Title: ATP synthase gamma chain, chloroplastic (ATPC), Chlamydomonas reinhardtii

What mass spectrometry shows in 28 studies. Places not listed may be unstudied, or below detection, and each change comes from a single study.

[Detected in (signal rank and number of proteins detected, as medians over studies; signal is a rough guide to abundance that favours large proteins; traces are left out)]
- cultured cells; #78 of 2300 (21 studies, middle half 50 to 120)

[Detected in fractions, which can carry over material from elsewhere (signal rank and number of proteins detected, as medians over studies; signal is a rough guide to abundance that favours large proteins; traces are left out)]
- chloroplasts, low-density membrane; #5 of 210 (1 study)
- cultured cells, thylakoid membranes; #33 of 1300 (1 study)
- chloroplasts, thylakoid membranes; #20 of 380 (1 study)
- cultured cells, thylakoids; #55 of 2200 (1 study)
- thylakoids, BN-PAGE gel region; #71 of 820 (1 study)
- cultured cells, membranes; #120 of 1800 (1 study)
- cilia; #200 of 1100 (1 study)
- cultured cells, culture medium; #160 of 690 (1 study)
- cultured cells, extracellular vesicles; #320 of 1400 (1 study)

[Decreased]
- cultures of Chlamydomonas reinhardtii low-starch strain CC-4325 sta1-1 grown in TAP medium | 0.2 M NaCl for 18 h vs time-matched control without added NaCl | 1.3-fold (n=2)